# CHLRE_14g630301v5, CRM domain-containing protein in Chlamydomonas reinhardtii

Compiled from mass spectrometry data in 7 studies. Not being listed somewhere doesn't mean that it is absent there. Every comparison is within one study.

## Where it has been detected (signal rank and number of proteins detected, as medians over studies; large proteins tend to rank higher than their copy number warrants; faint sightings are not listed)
- cultured cells — no. 2400 of 3500 (5 studies, 1700 to 3200)

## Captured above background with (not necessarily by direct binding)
- HA-tagged uL5 pull-down (chloramphenicol) vs untagged control pull-down, in anti-HA pull-downs from Chlamydomonas reinhardtii cells: 7.3x (n=3)
- HA-tagged uS3 pull-down (chloramphenicol) vs wild-type untagged control pull-down, in anti-HA pull-downs from Chlamydomonas reinhardtii cells: quantified only in uS3 chloramphenicol (n=3)
- uL5c-HA pull-down vs untagged control, both at 25 °C, in anti-HA pull-downs of plastid ribosomes (uL5c-HA) from Chlamydomonas reinhardtii CC-1690 cells vs anti-HA pull-downs from Chlamydomonas reinhardtii CC-1690 cells without HA-tagged protein: quantified only in L5-HA 25C (n=3)
- uL5c-HA pull-down vs untagged control, both after 180 min at 40 °C, in anti-HA pull-downs of plastid ribosomes (uL5c-HA) from Chlamydomonas reinhardtii CC-1690 cells vs anti-HA pull-downs from Chlamydomonas reinhardtii CC-1690 cells without HA-tagged protein: quantified only in L5-HA 180 min heat (n=3)